# Plcd3, Phosphoinositide phospholipase C in Rattus norvegicus

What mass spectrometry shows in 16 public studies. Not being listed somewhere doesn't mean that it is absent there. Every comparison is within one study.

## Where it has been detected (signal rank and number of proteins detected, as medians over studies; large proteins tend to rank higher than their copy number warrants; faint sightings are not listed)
heart [#2400 of 5400 (4 studies, 2300 to 4200)]
atrial cardiomyocytes [#2200 of 4400 (1 study)]
cardiomyocytes [#2600 of 5500 (1 study)]
cerebellum molecular layer [#2600 of 5100 (1 study)]
right ventricle [#2900 of 5300 (1 study)]
left ventricle [#3000 of 5400 (1 study)]
hippocampus [#4000 of 8500 (2 studies, 4000 to 4100)]
right atrium [#3300 of 5700 (1 study)]
spinal cord [#3600 of 6700 (2 studies, 3100 to 4100)]
left atrium [#3400 of 5600 (1 study)]
cerebellar white matter [#3200 of 4900 (1 study)]
cultured neuronal cells [#4000 of 6300 (1 study)]
frontal cortex [#4400 of 6700 (1 study)]
neurointermediate lobe of pituitary [#4900 of 7000 (1 study)]

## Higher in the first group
hippocampus of young (1.5-month-old) male rats; NHE6 knockout vs wild type: 1.3x (n=7)
hippocampus of 8.5-month-old male rats; NHE6 knockout vs wild type: 1.5x (n=7)
membrane-enriched fraction of rat L6 myoblast cell line differentiated into myotubes; 7-day myotubes vs undifferentiated myoblasts: 1.7x (n=3)